Gars1 Glycine--tRNA ligase, Rattus norvegicus

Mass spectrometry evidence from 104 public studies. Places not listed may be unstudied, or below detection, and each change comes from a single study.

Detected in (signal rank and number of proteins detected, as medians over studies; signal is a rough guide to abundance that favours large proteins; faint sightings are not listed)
  RCS cells  no. 100 of 3400 (1 study)
  INS-1E cells  no. 160 of 6300 (2 studies, 120 to 200)
  INS-1 832/13 cells  no. 110 of 3200 (1 study)
  INS-1 cells  no. 160 of 5000 (1 study)
  cortical neurons  no. 210 of 3300 (2 studies, 160 to 260)
  Sertoli cells  no. 250 of 4400 (1 study)
  oligodendrocyte precursor cells  no. 230 of 3400 (1 study)
  PC12 cells  no. 240 of 3600 (3 studies, 230 to 320)
  NR8383 cells  no. 260 of 3700 (2 studies, 160 to 350)
  spermatocytes  no. 310 of 4300 (1 study)
  spermatids  no. 320 of 4200 (1 study)
  cardiac fibroblasts  no. 270 of 2800 (1 study)
  heart primordium  no. 460 of 7200 (1 study)
  cardiomyocyte-neuron co-culture  no. 280 of 2500 (1 study)
  NR8383 macrophages  no. 200 of 1300 (1 study)
  trigeminal ganglion  no. 400 of 4800 (1 study)
  cardiomyocytes  no. 340 of 3500 (4 studies, 320 to 1200)
  lateral septum  no. 400 of 3800 (1 study)
  primitive heart tube  no. 570 of 7100 (1 study)
  medial prefrontal cortex  no. 460 of 4500 (1 study)
  frontal cortex  no. 590 of 5800 (2 studies, 500 to 680)
  neurointermediate lobe of pituitary  no. 680 of 7400 (2 studies, 440 to 910)
  submandibular gland  no. 590 of 4700 (1 study)
  spinal cord  no. 650 of 5500 (4 studies, 180 to 1900)
  R28 cells  no. 570 of 4200 (1 study)
  bone marrow mesenchymal stromal cells  no. 780 of 7300 (1 study)
  astrocytes  no. 430 of 2200 (2 studies, 380 to 480)
  cerebrospinal fluid  no. 300 of 990 (1 study)
  skeletal muscle  no. 510 of 2600 (2 studies, 440 to 570)
  hippocampus  no. 680 of 4200 (10 studies, middle half 560 to 1100)
  C6 cells  no. 360 of 1100 (2 studies, 340 to 370)
  cerebellar white matter  no. 770 of 4900 (1 study)
  thymus  no. 690 of 3800 (1 study)
  nucleus accumbens  no. 880 of 5900 (2 studies, 850 to 920)
  spleen  no. 590 of 2600 (1 study)
  ovary  no. 570 of 2400 (1 study)
  brain  no. 680 of 3200 (9 studies, middle half 650 to 1000)
  lung  no. 850 of 5100 (3 studies, 670 to 1600)
  plantaris muscle  no. 410 of 1100 (1 study)
  medial amygdala  no. 820 of 4500 (1 study)
  cultured neuronal cells  no. 1000 of 6300 (1 study)
  prostate  no. 800 of 3900 (1 study)
  neocortex  no. 750 of 3300 (1 study)
  skin  no. 380 of 780 (1 study)
  spinal dorsal horn  no. 560 of 1700 (1 study)
  cerebellum molecular layer  no. 980 of 5100 (1 study)
  muscle  no. 530 of 1400 (1 study)
  heart  no. 910 of 4000 (11 studies, middle half 660 to 1100)
  kidney  no. 920 of 4000 (6 studies, 770 to 1400)
  testis  no. 810 of 3000 (4 studies, 620 to 1300)
  heart left ventricle  no. 870 of 3300 (4 studies, 790 to 1100)
  liver  no. 830 of 3000 (14 studies, middle half 580 to 920)
  cerebral cortex  no. 980 of 3900 (1 study)
  tibialis anterior muscle  no. 430 of 640 (1 study)
  kidney tubules  no. 1300 of 5900 (1 study)
  visual cortex  no. 770 of 1900 (1 study)
  primary hepatocytes  no. 870 of 2200 (1 study)
  glomerulus  no. 1500 of 6200 (1 study)
  heart ventricle  no. 1000 of 2100 (1 study)
  cochlea  no. 980 of 2000 (1 study)
  urine  no. 1100 of 1900 (1 study)
  colon  no. 1100 of 1800 (1 study)
  atrial cardiomyocytes  no. 1800 of 4400 (1 study)

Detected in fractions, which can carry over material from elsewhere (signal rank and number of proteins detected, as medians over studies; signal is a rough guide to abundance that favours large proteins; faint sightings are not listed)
  INS-1E cells, cytoplasm  no. 71 of 6800 (1 study)
  cultured neurons, membranes  no. 280 of 2300 (1 study)
  PC12 cells, culture medium  no. 340 of 1900 (1 study)
  NR8383 cells, culture medium  no. 220 of 780 (1 study)
  frontal cortex, synaptosomes  no. 680 of 6700 (1 study)
  prefrontal cortex, cytosol  no. 320 of 1200 (2 studies, 310 to 320)
  L6 myoblasts, membranes  no. 760 of 6200 (1 study)
  cultured neuronal cells, culture medium  no. 570 of 2900 (1 study)
  hippocampus, synaptoneurosomes  no. 820 of 3800 (1 study)
  INS-1E cells, membranes  no. 1500 of 9300 (1 study)

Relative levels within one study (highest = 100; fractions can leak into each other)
  fractions of INS-1E cells: cytoplasm 100, whole 29, membranes 3, nucleus 1

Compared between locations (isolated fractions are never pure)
  Rattus norvegicus INS-1E cells; cytoplasm vs total lysate: 2.4× higher (n=3)
  Rattus norvegicus INS-1E cells; membrane fraction vs total lysate: 11× lower (n=3)
  Rattus norvegicus INS-1E cells; nucleus vs total lysate: 28× lower (n=3)
  Rattus norvegicus; kidney vs liver: 1.6× lower (n=3)
  Rattus norvegicus; skeletal muscle vs liver, both fresh frozen: 1.7× higher (n=4)
  Rattus norvegicus; skeletal muscle vs heart: 2.1× higher (n=8, technical repeats)